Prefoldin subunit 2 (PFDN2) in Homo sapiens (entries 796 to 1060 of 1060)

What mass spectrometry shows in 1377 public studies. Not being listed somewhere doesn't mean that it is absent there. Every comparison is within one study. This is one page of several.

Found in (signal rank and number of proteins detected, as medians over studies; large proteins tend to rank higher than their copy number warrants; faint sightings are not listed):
C-28/I2 cells  no. 2600 of 3800 (1 study)
iPSC-derived endothelial cells  no. 3400 of 6700 (1 study)
fibroblasts (Homo sapiens with Human betaherpesvirus 5)  no. 3700 of 6900 (1 study)
placenta barrier model  no. 3800 of 7000 (1 study)
N/TERT-1 keratinocytes  no. 3800 of 6900 (1 study)
kidney tubulointerstitium  no. 4100 of 6800 (1 study)
HCCLM3 cells  no. 3800 of 5800 (1 study)
D283 Med cells  no. 5800 of 9600 (1 study)

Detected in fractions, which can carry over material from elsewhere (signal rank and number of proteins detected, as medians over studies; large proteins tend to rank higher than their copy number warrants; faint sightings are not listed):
IMR-90 cells, soluble fraction  no. 340 of 7100 (1 study)
THP-1 cells, culture medium  no. 190 of 2000 (1 study)
LS1034 cells, culture medium  no. 390 of 5700 (1 study)
THP-1 macrophages, culture medium  no. 110 of 430 (1 study)
iPSC-derived motor neurons, synaptosomes  no. 310 of 3300 (1 study)
MCF7 cells, cytosol  no. 180 of 810 (1 study)
BLaER1 cells, chromatin  no. 450 of 4800 (1 study)
SW480 cells, culture medium  no. 480 of 5100 (1 study)
MDA-MB-231 cells, cytosol  no. 440 of 4200 (1 study)
hippocampus, RIPA buffer extract  no. 460 of 4200 (1 study)
neuroblastoma tumoroids, culture medium  no. 260 of 1200 (1 study)
HEK293 cells, soluble fraction  no. 490 of 4300 (1 study)
fetal cortex cerebroids, cellular CHAPS-soluble fraction  no. 410 of 2700 (1 study)
hippocampus, lysis buffer extract  no. 520 of 4300 (1 study)
lung cancer cell lines, culture medium  no. 520 of 4100 (1 study)
U937 cells, culture medium  no. 380 of 2100 (1 study)
HEK293F cells, cytoplasm  no. 660 of 5700 (1 study)
PANC-1 cells, culture medium  no. 470 of 2800 (1 study)
HEK293 cells, culture medium  no. 450 of 2500 (1 study)
HD-MB03 cells, nucleus  no. 430 of 2200 (1 study)
apoptotic bodies, extracellular vesicles  no. 440 of 2200 (1 study)
HEK293 cells, cytosol  no. 550 of 3500 (1 study)
H522 cells, culture medium  no. 340 of 1300 (1 study)
stem cells from human exfoliated deciduous teeth, culture medium  no. 440 of 2100 (1 study)
colorectal cancer cell lines, culture medium  no. 620 of 4100 (1 study)
brain microvascular endothelial cells, culture medium  no. 410 of 1700 (1 study)
fibroblasts, cytosol (Homo sapiens with Murine respirovirus)  no. 790 of 5900 (1 study)
LoVo cells, culture medium  no. 490 of 2100 (1 study)
MIA PaCa-2 cells, soluble fraction  no. 470 of 2000 (1 study)
seminal plasma, extracellular vesicles  no. 510 of 2200 (1 study)
pancreatic cancer cell lines, culture medium  no. 710 of 4100 (1 study)
fibroblasts, cytosol  no. 860 of 6100 (1 study)
MDS-L cells, nucleus  no. 550 of 2400 (1 study)
BxPC-3 cells, culture medium  no. 580 of 2600 (1 study)
NGP cells, plasma membrane  no. 900 of 5500 (1 study)
MIA PaCa-2 cells, culture medium  no. 620 of 2500 (1 study)
HEK293F cells, cytosol  no. 660 of 2900 (1 study)
MDA-MB-231 cells, culture medium  no. 680 of 3000 (1 study)
cancer-associated fibroblasts, culture medium  no. 810 of 4100 (1 study)
HCT116 cells, culture medium  no. 620 of 2400 (2 studies, 540 to 700)
naive pluripotent stem cells, chromatin  no. 960 of 5600 (1 study)
MDA-MB-231 cells, extracellular vesicles  no. 590 of 2100 (1 study)
pancreatic ductal adenocarcinoma cells, secretome  no. 720 of 3100 (1 study)
BEAS-2B cells, cytoplasm  no. 820 of 3800 (1 study)
iPSC-derived astrocytes, extracellular vesicles  no. 800 of 3600 (1 study)
angular gyrus, sarkosyl-insoluble fraction  no. 840 of 4000 (1 study)
iPSC-derived astrocytes, extracellular vesicles (Homo sapiens with JC polyomavirus)  no. 830 of 3600 (1 study)
HT-29 cells, culture medium  no. 640 of 2200 (1 study)
retina, lysis buffer extract  no. 960 of 4400 (1 study)
foreskin fibroblasts, cytoplasm  no. 1100 of 5900 (1 study)
NBL-S cells, plasma membrane  no. 1000 of 4800 (1 study)
engineered vascular tissue, soluble extract  no. 1300 of 8100 (1 study)
KM12L4a cells, culture medium  no. 790 of 2700 (1 study)
HUVEC, culture medium  no. 860 of 3100 (1 study)
HCT116 cells, cytoplasm  no. 890 of 3200 (1 study)
K562 cells, lysosomal insoluble fraction  no. 940 of 3600 (1 study)
HEK293T cells, extracellular vesicles  no. 1000 of 4200 (1 study)
HNSCC cell lines, culture medium  no. 890 of 3000 (1 study)
NB-EBC1 cells, plasma membrane  no. 1200 of 5000 (1 study)
U2OS cells, mitochondrial membranes  no. 990 of 3600 (1 study)
SH-SY5Y cells, plasma membrane  no. 1100 of 4600 (1 study)
SK-N-BE(2)-C cells, plasma membrane  no. 1200 of 4900 (1 study)
Jurkat cells, extracellular vesicles  no. 1200 of 4600 (1 study)
HEK293F cells, nucleus  no. 1300 of 5100 (1 study)
colorectal cancer organoids, culture medium  no. 1100 of 3700 (1 study)
NLF cells, plasma membrane  no. 1200 of 4300 (1 study)
IMR-5 cells, plasma membrane  no. 1200 of 4500 (1 study)
neuroblastoma xenograft, plasma membrane  no. 1200 of 4300 (1 study)
LAPC-4 cells, extracellular vesicles  no. 1400 of 5600 (1 study)
retina, RIPA buffer extract  no. 1300 of 4600 (1 study)
HEK293T cells, microsomes  no. 1400 of 5600 (1 study)
A549 cells, early endosomes (Homo sapiens with Influenza A virus)  no. 1700 of 7400 (1 study)
A549 cells, late endosomes (Homo sapiens with Influenza A virus)  no. 1700 of 7200 (1 study)

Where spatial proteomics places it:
cytosol  U2OS cells, NCI-H2009 cells, HEK293 cells, SGBS adipocytes, THP-1 cells, iNeurons, A549 cells
cytosol, including cytoskeleton  HCC827 cells, MCF7 cells, U251 cells

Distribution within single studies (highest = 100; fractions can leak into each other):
haematopoietic and lymphoid cancer cell lines 100, autonomic ganglia cancer cell lines 62, bone cancer cell lines 52, skin cancer cell lines 50, down to biliary tract cancer cell lines 32
cortical neurons 100, neural progenitor cells 78, induced pluripotent stem cells 30
liver sinusoidal endothelial cells 100, hepatic stellate cells 100, Kupffer cells 33, hepatocytes 4
HT-29 cells 100, RKO cells 63, induced pluripotent stem cells 40
PL-21 cells 100, SKM-1 cells 95, MM6 cells 82, SET-2 cells 82, down to ML-2 cells 38
A375 cells 100, G-361 cells 87, SH-4 cells 55, SK-MEL-3 cells 54, down to SK-MEL-1 cells 49
COR-L24 cells 100, TT cells 75, KYSE-270 cells 32, SU.86.86 cells 20
HLE cells 100, SNU-387 cells 90, PH5CH hepatocytes 82, HLF cells 81, down to HepG2 cells 38
NCI-H2030 cells 100, SK-MEL-147 cells 93, BLM cells 93, LPS141 cells 91, down to MCF7 cells 38
PANC-1 cells 100, AsPC-1 cells 74, HPAC cells 62, SW1990 cells 57, down to Panc 10.05 cells 24
HLE cells 100, SNU-387 cells 88, PH5CH cells 82, HLF cells 81, down to HepG2 cells 38
NCI-H23 cells culture medium 100, NCI-H1975 cells culture medium 37, NCI-H1437 cells culture medium 27
PANC-1 cells 100, PANC-1 and stellate cell co-culture 95, pancreatic stellate cells 30
PANC-1 cells 100, PANC-1 and stellate cell co-culture 79, pancreatic stellate cells 44
JHOC-5 cells 100, A2780 cells 75, ES-2 cells 63, NIH:OVCAR-3 cells 59, down to CaOV3 cells 36
bone marrow reticulocytes 100, reticulocytes 60, red blood cells 19
fractions of neural stem cells: cytosol 100, whole 84, nucleus 28
fractions of HEK293T cells: microsomes 100, whole 58, SEC61b-positive ER membrane vesicles 55

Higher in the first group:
SARS-CoV-2 infection vs mock, in primary human brain astrocytes cultured from healthy cortical tissue: 1.4x (n=3)
EBV infection (2 days) vs uninfected, in primary B cells isolated from human peripheral blood and cultured: 1.5x (n=3)
EBV infection (4 days) vs uninfected, in primary B cells isolated from human peripheral blood and cultured: 1.6x (n=3)
EBV infection (7 days) vs uninfected, in primary B cells isolated from human peripheral blood and cultured: 1.5x (n=3)
EBV infection (14 days) vs uninfected, in primary B cells isolated from human peripheral blood and cultured: 1.4x (n=3)
activated platelet-rich plasma vs platelet-poor plasma, in blood plasma fractions of elderly patients after depletion of abundant proteins: 3.4x (n=32)
SARS-CoV-2 infection (24 h) vs mock, in human Calu-3 cells: 1.4x (n=3)
day 43 vs day 0 of differentiation, in human cerebral organoids derived from stem cells: 1.8x (n=4)
day 70 vs day 0 of differentiation, in human cerebral organoids derived from stem cells: 2x (n=4)
day 120 vs day 0 of differentiation, in human cerebral organoids derived from stem cells: 1.8x (n=4)
48 h after BCR stimulation vs before stimulation, in primary chronic lymphocytic leukemia B cells from peripheral blood of patients, cultured ex vivo: 1.7x (n=6)
5 µM FRB44 vs untreated, in patient-derived GNS166 glioma stem cells cultured as adherent neural stem cell cultures: 1.5x (n=4)
5 µM FRB56 vs untreated, in patient-derived GNS166 glioma stem cells cultured as adherent neural stem cell cultures: 1.7x (n=4)
formalin fixation vs fresh-frozen, 120 min heat incubation, in human HEK293 cells: 3.2x (n=4)
HNF4A DNA-binding domain deletion vs wild type, at day 16, in immature hepatocytes (day 16 of differentiation) derived from human embryonic stem cells: 2x (n=4)
PSTK knockout vs wild type, both treated with BSO, in human HT-1080 cells: 1.5x (n=5)
25 µM mitragynine (24 h) vs DMSO vehicle, in human HT-29 colorectal adenocarcinoma cells: 1.8x (n=5)
5 uM alpha-amanitin (24 h) vs DMSO control, in secretome (conditioned medium) of human Huh-7 cells: 1.5x (n=2)
Zika virus infection vs mock, in empty-vector control cells, in human Huh7.5 hepatoma cells transduced with lentivirus: 2.2x (n=4)
dengue virus 2 infection vs mock, in empty-vector control cells, in human Huh7.5 hepatoma cells transduced with lentivirus: 2.4x (n=5)
Inflachromene (5 days) vs untreated, in proliferative early-passage human IMR90 lung fibroblasts: 2x (n=3)
day 4 vs day 0 of neuronal differentiation, in H9 human embryonic stem cells differentiating into induced neurons by NGN2 induction: 1.3x (n=2)
day 6 vs day 0 of neuronal differentiation, in H9 human embryonic stem cells differentiating into induced neurons by NGN2 induction: 1.4x (n=2)
day 8 vs day 0 of neuronal differentiation, in H9 human embryonic stem cells differentiating into induced neurons by NGN2 induction: 1.6x (n=2)
day 10 vs day 0 of neuronal differentiation, in H9 human embryonic stem cells differentiating into induced neurons by NGN2 induction: 1.7x (n=2)
day 12 vs day 0 of neuronal differentiation, in H9 human embryonic stem cells differentiating into induced neurons by NGN2 induction: 1.8x (n=2)
9 days of differentiation vs undifferentiated iPSCs, in human iPSC-derived NGN2-induced glial-free excitatory neurons (igNeurons) differentiated from iPSCs: 1.8x (n=3)
day 7 of neuronal differentiation vs undifferentiated iPSCs, in human KOLF2.1J iPSCs differentiated into neurons in culture: 1.7x (n=5)
day 10 of neuronal differentiation vs undifferentiated iPSCs, in human KOLF2.1J iPSCs differentiated into neurons in culture: 2.2x (n=5)
day 14 of neuronal differentiation vs undifferentiated iPSCs, in human KOLF2.1J iPSCs differentiated into neurons in culture: 2.2x (n=5)
day 21 of neuronal differentiation vs undifferentiated iPSCs, in human KOLF2.1J iPSCs differentiated into neurons in culture: 2.1x (n=5)
day 28 of neuronal differentiation vs undifferentiated iPSCs, in human KOLF2.1J iPSCs differentiated into neurons in culture: 1.6x (n=5)
chronic BRAF-inhibitor resistant vs parental, both DMSO-treated, in human K029A melanoma cells: 1.3x (n=3)
ATP6V1E1 knockdown vs non-targeting control, in lysosomes isolated by Lyso-IP from human K562 CRISPRi cells (total lysosomal extract): 1.5x (n=3)
day 34 vs day 22 of differentiation, in kidney organoids differentiated from human induced pluripotent stem cells: 1.5x (n=3)
hepatocellular carcinoma tumor vs adjacent non-tumor tissue, in liver tissue from patients with hepatocellular carcinoma: 1.7x (n=124)
lymphocyte-rich hepatocellular carcinoma vs adjacent normal tissue, in formalin-fixed paraffin-embedded liver tissue from patients with hepatocellular carcinoma: 2.2x (n=13)
lung adenocarcinoma vs matched adjacent normal lung, in surgically resected lung tissue from lung adenocarcinoma patients: 2x (n=22)
stimulation (anti-CD3/CD28, IL-12, IL-18, 18 h) vs IL-2 only, in IL-2 expanded human MAIT cells isolated from blood and cultured: 1.8x (n=4)
formalin-fixed paraffin-embedded vs fresh frozen preservation, in WHO grade I meningioma tumour tissue from patients: 2.3x (n=8)
IGF1 supplementation vs none, day 5 of differentiation, in primary human myotubes differentiated in culture from skeletal muscle myoblasts in serum-free medium: 1.7x (n=4)
IGF1 supplementation vs none, day 9 of differentiation, in primary human myotubes differentiated in culture from skeletal muscle myoblasts in serum-free medium: 1.6x (n=4)
IGF1 supplementation vs none, day 10 of differentiation, in primary human myotubes differentiated in culture from skeletal muscle myoblasts in serum-free medium: 1.8x (n=4)
day 10 vs day 1 of differentiation, with IGF1, in primary human myotubes differentiated in culture from skeletal muscle myoblasts in serum-free medium: 2.2x (n=4)
neural progenitor cells vs pluripotent stem cells, in neural progenitor cells differentiated from human induced pluripotent stem cells vs human induced pluripotent stem cells: 2.6x (n=6)
signet ring carcinoma cells vs non-cancerous epithelial cells, in laser-microdissected cells from formalin-fixed prostate tissue of a patient with signet ring cell carcinoma: 1.7x (n=3)
10 µM TBBPS vs DMSO (8 days), in in vitro differentiated human SGBS adipocytes: 1.8x (n=4)
10 µM TCBPS vs DMSO (8 days), in in vitro differentiated human SGBS adipocytes: 1.5x (n=4)
postoperative leakage vs no leakage, day 1 after surgery, in postoperative abdominal drain fluid from patients after pancreatic surgery: 1.5x (n=14)
reconditioning with whole blood vs decellularized, in tissue-engineered human veins: 2.7x (n=15)

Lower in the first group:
osteogenic induction for 14 days vs growth medium (day 0), mock control cells, in human ASC/TERT1 adipose-derived mesenchymal stem cells carrying an empty vector: 1.5x (n=3)
adipogenic differentiation (14 days) vs undifferentiated, in human bone marrow-derived mesenchymal stromal cells expanded in culture: 3.3x (n=5)
30 days of differentiation vs undifferentiated stem cells, in human neocortex-derived neuroepithelial stem cell cultures: 2.2x (n=3)
60 days of differentiation vs undifferentiated stem cells, in human neocortex-derived neuroepithelial stem cell cultures: 4.3x (n=3)
90 days of differentiation vs undifferentiated stem cells, in human neocortex-derived neuroepithelial stem cell cultures: 4.4x (n=3)
120 days of differentiation vs undifferentiated stem cells, in human neocortex-derived neuroepithelial stem cell cultures: 2.4x (n=2)
V8 protease (24 h) vs vehicle control, in culture medium of human HaCaT keratinocytes: 2.2x (n=5)
ATP5PD knockout vs wild type, in human HEK293T cells: 1.5x (n=3)
MG132 vs DMSO in cysteine-free medium, in human HEK293T cells: 1.8x (n=4)
day 11 vs day 7 of culture, in human hematopoietic stem cells cultured ex vivo: 1.8x (n=4)
day 12 of HC3X differentiation vs day 0 undifferentiated, in human induced pluripotent stem cells undergoing hepatogenic differentiation: 1.9x (n=4)
day 20 of HC3X differentiation vs day 0 undifferentiated, in human induced pluripotent stem cells undergoing hepatogenic differentiation: 2.2x (n=4)
HNF4A SUMO consensus motif mutant (K365R, D367A) vs wild type, at day 9, in hepatic progenitor cells (day 9 of differentiation) derived from human embryonic stem cells: 2.3x (n=4)
day 7 vs day 0 of differentiation, in human imBMEP-A immortalized bone marrow erythroid progenitor cells: 2.1x (n=8)
day 7 of differentiation vs day 0 iPSCs, in human Ff-I01 iPSCs differentiated into hepatocyte-like cells in 2D culture: 1.7x (n=3)
day 11 of differentiation vs day 0 iPSCs, in human Ff-I01 iPSCs differentiated into hepatocyte-like cells in 2D culture: 1.5x (n=3)
day 13 of differentiation vs day 0 iPSCs, in human Ff-I01 iPSCs differentiated into hepatocyte-like cells in 2D culture: 1.8x (n=3)
day 17 of differentiation vs day 0 iPSCs, in human Ff-I01 iPSCs differentiated into hepatocyte-like cells in 2D culture: 2.9x (n=2)
day 21 of differentiation vs day 0 iPSCs, in human Ff-I01 iPSCs differentiated into hepatocyte-like cells in 2D culture: 2.2x (n=3)
PMA vs untreated, in SNORD91A-inactivated cells, in human K562 cells with SNORD91A gene inactivated: 1.6x (n=4)
palbociclib (7 days) vs DMSO, in serum-containing medium, in human MDA-MB-231 breast cancer cells: 1.5x (n=2)
EZH2 inhibitor vs DMSO, in human OCI-Ly18 diffuse large B cell lymphoma cells: 1.6x (n=4)
5 uM brequinar (24 h) vs DMSO, in human PaTu-8902 pancreatic cancer cells: 1.5x (n=3)
500 nM brequinar (7 days) vs DMSO, in human PaTu-8902 pancreatic cancer cells: 1.4x (n=3)
erythrocytes vs circulating reticulocytes, in human erythrocytes isolated from peripheral blood vs human circulating reticulocytes isolated from peripheral blood: 3x (n=4)
day 3 vs day 0 of neuronal induction, 2D culture, in human ReNcell neural stem cells differentiated into neurons: 1.4x (n=2)
day 8 vs day 0 of neuronal induction, 2D culture, in human ReNcell neural stem cells differentiated into neurons: 1.5x (n=2)
day 18 vs day 0 of neuronal induction, 2D culture, in human ReNcell neural stem cells differentiated into neurons: 1.6x (n=2)
day 3 vs day 0 of neuronal induction, 3D culture, in human ReNcell neural stem cells differentiated into neurons: 1.4x (n=2); this study has 2 more such comparisons
retinoic acid (7 days) vs vehicle, in human SH-SY5Y neuroblastoma cells: 2.4x (n=3)
retinoic acid in 10% FBS for 6 days vs undifferentiated, in human SH-SY5Y neuroblastoma cells: 1.7x (n=3)
retinoic acid then retinoic acid plus TPA in 10% FBS for 6 days vs undifferentiated, in human SH-SY5Y neuroblastoma cells: 1.8x (n=3)
retinoic acid in 3% FBS for 6 days vs undifferentiated, in human SH-SY5Y neuroblastoma cells: 1.6x (n=3)
TNF plus cycloheximide (4 h) vs before treatment, in culture supernatant of human THP-1 cells: 1.6x (n=4)
TNF plus Smac mimetic plus IDN-6556 (3 h) vs untreated, in culture supernatant of human U937 cells: 1.7x (n=4)
TNF plus Smac mimetic plus IDN-6556 (7 h) vs untreated, in culture supernatant of human U937 cells: 1.9x (n=4)
TA shRNA knockdown vs no knockdown, both with doxycycline for 9 days, in human WaGa Merkel cell carcinoma cells: 1.5x (n=3)

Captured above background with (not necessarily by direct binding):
GFP-RPB1 pull-down vs blocked beads, UV-irradiated wild-type cells, in GFP-Trap pull-downs from human cells expressing GFP-RPB1: 9.1x (n=4)
Sid bait pull-down vs resin without bait, untreated cells, in Sid-bait resin pull-downs from human cultured cells: quantified only in untreated, Sid (n=3)
RAF1 K375M-TurboID vs GFP-TurboID, both in full medium, in streptavidin pull-downs of biotinylated proteins from human cells with doxycycline-inducible TurboID fusions: 2.4x (n=3)
RAF1 K375M-TurboID vs GFP-TurboID, both amino acid starved for 30 min, in streptavidin pull-downs of biotinylated proteins from human cells with doxycycline-inducible TurboID fusions: 2.6x (n=3)
RAF1 catalytic domain-TurboID vs GFP-TurboID, both in full medium, in streptavidin pull-downs of biotinylated proteins from human cells with doxycycline-inducible TurboID fusions: 2.2x (n=3)
RAF1 catalytic domain-TurboID vs GFP-TurboID, both amino acid starved for 30 min, in streptavidin pull-downs of biotinylated proteins from human cells with doxycycline-inducible TurboID fusions: 2.2x (n=3)
PIH1D1 BioID vs EGFP BioID, with FBS, in streptavidin pull-downs of BioID-labelled proteins from human Flp-In T-REx 293 cells: 11x (n=3)
PIH1D1 BioID vs EGFP BioID, starvation, in streptavidin pull-downs of BioID-labelled proteins from human Flp-In T-REx 293 cells: 29x (n=3)
RPAP3 BioID vs EGFP BioID, with FBS, in streptavidin pull-downs of BioID-labelled proteins from human Flp-In T-REx 293 cells: 24x (n=3)
RPAP3 BioID vs EGFP BioID, starvation, in streptavidin pull-downs of BioID-labelled proteins from human Flp-In T-REx 293 cells: 54x (n=3); this study has 2 more such comparisons
anti-FLAG (FLAG-TCF7L1) pull-down vs IgG control, in chromatin immunoprecipitates from doxycycline-induced human H9-TCF7L1 embryonic stem cells: 13x (n=3)
HDAC1-FLAG pull-down vs control pull-down, in anti-FLAG pull-downs from human HAP1 cells: 10x (n=3)
PP1alpha pull-down vs GFP alone, in Strep-Tactin pull-downs from human HEK293 Flp-In T-REx cells stably expressing Strep-HA tagged bait proteins: 14x (n=3)
BirA*-FLAG-HDLBP induced (doxycycline) vs uninduced, both with biotin, in streptavidin pull-downs of biotinylated proteins from human HEK293 Flp-In T-REx cells carrying BirA*-FLAG-HDLBP: quantified only in HDLBP BioID (n=2)
SH-SZT2 pull-down (starved) vs SH-GFP pull-down, in anti-Strep pull-downs from human HEK293 Flp-In T-REx cells inducibly expressing SH-tagged bait: quantified only in SZT2 starved (n=6)
FLAG-POLR3B wild type pull-down vs empty FLAG vector, both with riluzole, in anti-FLAG pull-downs from human HEK293 cells transfected with FLAG-tagged constructs: quantified only in WT riluzole (n=3)
FLAG-POLR3B R103H pull-down vs empty FLAG vector, both with riluzole, in anti-FLAG pull-downs from human HEK293 cells transfected with FLAG-tagged constructs: quantified only in R103H riluzole (n=3)
TurboID-TTC5 pull-down vs untagged cells, both DMSO, in streptavidin pull-downs of biotinylated proteins from human Flp-In T-REx HEK293 cells: 2.3x (n=2)
BioID2-RPA3 pull-down vs parental cells without bait, untreated, in streptavidin pull-downs of biotinylated proteins from human HEK293 Flp-In T-REx cells: quantified only in RPA3 untreated (n=3)
anti-CCT3 IP vs mock IgG IP, cytoplasmic fraction, in pull-downs from the cytoplasmic fraction of DSP-crosslinked human HEK293-F cells: 28x (n=4)
anti-CCT3 IP vs mock IgG IP, nuclear fraction, in pull-downs from the nuclear fraction of DSP-crosslinked human HEK293-F cells: 6x (n=4)
Halo-SAP25 1-200 pull-down vs Halo alone, in Halo-tag affinity purifications from transiently transfected human 293T cells: quantified only in SAP25 1-200 (n=2)
Halo-SAP25 del21-40 pull-down vs Halo alone, in Halo-tag affinity purifications from transiently transfected human 293T cells: quantified only in SAP25 del21-40 (n=3)
Halo-SAP25 LL149-150AA pull-down vs Halo alone, in Halo-tag affinity purifications from transiently transfected human 293T cells: quantified only in SAP25 LL149-150AA (n=3)
ASDURF-FLAG pull-down vs empty FLAG vector, in anti-FLAG pull-downs from human HEK293T cells: quantified only in ASDURF-FLAG (n=3)
PPP1CA-FLAG pull-down (non-targeting siRNA) vs empty FLAG vector, in anti-FLAG pull-downs from human HEK293T cells: quantified only in PPP1CA siCTRL (n=3)
PPP1CA-FLAG pull-down (URI1 siRNA) vs empty FLAG vector, in anti-FLAG pull-downs from human HEK293T cells: quantified only in PPP1CA siURI1 (n=3)
wild-type URI1-FLAG pull-down vs empty FLAG vector, in anti-FLAG pull-downs from human HEK293T cells: 28x (n=3)
wild-type 3xFLAG-RPAP3 pull-down vs empty FLAG vector, in anti-FLAG pull-downs from human HEK293T cells: quantified only in RPAP3 WT (n=3)
PSMC2-BirA* pull-down vs BirA* alone, in streptavidin pull-downs from human HEK293T (Flp-In T-REx 293) cells with tetracycline-induced expression of the biotin ligase BirA*, grown with biotin: 4.4x (n=4)
FLAG-YARS1 pull-down vs FLAG tag alone, in anti-FLAG pull-downs from human HEK293T cells transfected with FLAG-tagged YARS1 vs anti-FLAG pull-downs from human HEK293T cells transfected with FLAG tag only: quantified only in FLAG-YARS1 (n=3)
HA-NS1 (F103/M106, G184) pull-down vs untransfected control, in anti-HA pull-downs from human HEK293T cells: quantified only in NS1 FM/G (n=4)
full-length HA-NS1 (PR8, S103/I106, G184) pull-down vs untransfected control, in anti-HA pull-downs from human HEK293T cells: quantified only in NS1 R/SI/G (n=4)
ZNF746 miniTurbo pull-down (DMSO) vs NLS-miniTurbo control, in streptavidin pull-downs of biotinylated proteins from human HEK293T cells expressing miniTurbo fusions: quantified only in ZNF746 DMSO (n=3)
FLAG-TRAF7 WD40 pull-down vs empty FLAG vector, with Tri1 1-128-Strep co-expressed, in anti-FLAG pull-downs from human HEK293T cells co-expressing Tri1 residues 1-128-Strep: 9.1x (n=3)
HA-FBXO31(ΔF-box) pull-down vs no-bait control, untreated cells, in anti-HA pull-downs from FBXO31-knockout human HEK293T cells expressing HA-FBXO31(ΔF-box) vs FBXO31-knockout human HEK293T cells without HA-tagged bait, anti-HA pull-downs: 12x (n=3)
HA-FBXO31(ΔF-box, D334N) pull-down vs no-bait control, untreated cells, in anti-HA pull-downs from FBXO31-knockout human HEK293T cells expressing HA-FBXO31(ΔF-box, D334N) vs FBXO31-knockout human HEK293T cells without HA-tagged bait, anti-HA pull-downs: 15x (n=3)
TOMM22-FLAG pull-down vs empty vector pull-down, in anti-FLAG pull-downs from mitochondria of human HEK293T cells: 2.4x (n=4)
HBc-HA pull-down vs empty vector control pull-down, in anti-HA pull-downs from human HepG2-NTCP cells transfected with empty vector or HA-tagged hepatitis B virus core protein: quantified only in HBc-HA (n=3)
IRE1β-TurboID vs V5-TurboID control, both with DMSO, in streptavidin pull-downs of biotinylated proteins from human HMC-1.2 mast cell leukemia cells expressing IRE1β-TurboID vs streptavidin pull-downs of biotinylated proteins from human HMC-1.2 mast cell leukemia cells expressing V5-TurboID: 3.1x (n=3)
IRE1β-TurboID vs V5-TurboID control, both with tunicamycin, in streptavidin pull-downs of biotinylated proteins from human HMC-1.2 mast cell leukemia cells expressing IRE1β-TurboID vs streptavidin pull-downs of biotinylated proteins from human HMC-1.2 mast cell leukemia cells expressing V5-TurboID: 3.1x (n=3)
POU5F1B-HA pull-down vs GFP control, in anti-HA pull-downs from human HT29 colorectal cancer cells with doxycycline-induced transgene: 3.3x (n=3)
GFP-WDR34 full-length pull-down vs GFP alone, in anti-GFP pull-downs from human hTERT-RPE1 WDR34-knockout cells stably expressing GFP-tagged proteins: 2.4x (n=2)
HA-NPHP4 wild-type pull-down vs HA-GFP alone, in anti-HA pull-downs from human SK-N-BE2 neuroblastoma cells expressing HA-tagged proteins: quantified only in NPHP4 WT (n=4)
Flag-Tet2CD pull-down vs empty vector pull-down, in anti-FLAG pull-downs from human SW620 colon cancer cells: 2.2x (n=3, technical repeats)
FRS2-APEX2 pull-down vs FRS2-mNeonGreen no-APEX control, in serum-free medium, in streptavidin pull-downs of biotin-phenol-labeled proteins from human UW228 medulloblastoma cells expressing FRS2 fusions: quantified only in APEX2 serum-free (n=3)

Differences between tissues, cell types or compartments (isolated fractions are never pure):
embryonal carcinoma cells vs foreskin fibroblasts, in Homo sapiens: 1.9x higher (n=3)
immune-enriched vs tumor-enriched cellular neighborhood, in archival FFPE triple-negative breast cancer tissue, laser-microdissected cellular neighborhoods: 1.6x lower (n=4)
CAF secretome vs colorectal cancer cell secretome, in Homo sapiens culture medium: 1.3x lower (n=9)
nucleus vs cytosol, resting cells, in Homo sapiens CD4+ T cells: 4.2x lower (n=3)
membrane/organelle fraction vs cytosol, resting cells, in Homo sapiens CD4+ T cells: 3.3x lower (n=3)
isolated cerebral vessels vs bulk cortical tissue, in cortical brain tissue of healthy adult humans: 3.4x lower (n=4)
nucleus vs cytoplasm in mock-infected cells, in Homo sapiens cultured cells: 5x lower (n=4)
exomeres vs extracellular vesicle pellet, 2D culture, in conditioned medium of human DiFi colorectal cancer cells: quantified only in Exomere 2D (n=3)
supermeres vs extracellular vesicle pellet, 2D culture, in conditioned medium of human DiFi colorectal cancer cells: quantified only in Supermere 2D (n=3)
embryonic stem cells vs foreskin fibroblasts, in Homo sapiens: 1.5x higher (n=3)
nuclear vs cytoplasmic fraction, mock-infected, in Homo sapiens foreskin fibroblasts: 7.4x lower (n=3)
nuclear fraction vs cytoplasmic fraction, in Homo sapiens HEK293F cells: 1.9x lower (n=4)
microsomes vs cell lysate, in human HEK293T cells expressing cleavable epitope-tagged REEP5: 1.4x higher (n=3)
microsomes vs cell lysate, in human HEK293T cells expressing cleavable epitope-tagged SEC61b: 1.7x higher (n=3)
hepatic stellate cells vs hepatocytes, in Homo sapiens: 23x higher (n=3)
HepG2 cells vs PH5CH hepatocytes, in Homo sapiens: 2.2x lower (n=3)
HT-29 cells vs iPSCs, in Homo sapiens: 2.5x higher (n=3)
hiPS cells vs HEK293 cells, both carrying inducible KRAB-dCas9, in Homo sapiens: 2.4x lower (n=3)
neurites vs somata, wild-type ZNF804A, in Homo sapiens iPSC-derived cortical neurons: 1.5x higher (n=5)
liver sinusoidal endothelial cells vs hepatocytes, in Homo sapiens: 23x higher (n=3)
MoVes vs small EVs, in extracellular vesicles from human MDA-MB-231 breast cancer cells: 1.9x higher (n=3)
nucleus vs whole cell input, in human neural stem cells: 2.6x lower (n=4)
nucleus vs cytosol, in human neural stem cells: 3.3x lower (n=4)
hSYN1::dTomato+ neurons vs SOX2::EGFP+ progenitors at day 40, in Homo sapiens: 1.3x higher (n=3)
hSYN1::dTomato+ neurons vs SOX2::EGFP+ progenitors at day 60, in Homo sapiens: 1.3x higher (n=3)
PC3 vs 22RV1 cells, both vehicle controls in full medium, in Homo sapiens: 2.1x lower (n=2)
RKO cells vs iPSCs, in Homo sapiens: 1.6x higher (n=3)

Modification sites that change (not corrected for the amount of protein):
S11 phosphorylation (Q9UHV9): vvDD-IL2 vaccinia virus infection vs mock, in human PANC-1 pancreatic carcinoma cells: 2.1x higher (n=4)
S12 phosphorylation (Q9UHV9): USP7 inhibitor (2 h) vs untreated, in human retinal pigment epithelial cells: 1.3x higher (n=3)
S12 phosphorylation (Q9UHV9): okadaic acid vs untreated, in human retinal pigment epithelial cells: 1.6x higher (n=3)
S14 phosphorylation (Q9UHV9): Prostetin (250 nM, 1 h) vs DMSO, both stimulated with bFGF, in human D425 medulloblastoma cells: 1.9x lower (n=3)